LOC100804985 – Lysosomal Pro-X carboxypeptidase in Glycine max [I1MVH2]

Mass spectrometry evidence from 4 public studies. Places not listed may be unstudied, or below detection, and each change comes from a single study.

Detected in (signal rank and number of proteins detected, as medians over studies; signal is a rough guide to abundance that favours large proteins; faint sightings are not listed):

• root [no. 1200 of 5500 (1 study)]
• alternative protein food [no. 1500 of 4300 (1 study)]
• tofu [no. 910 of 1300 (1 study)]
• leaf [no. 2900 of 7200 (1 study)]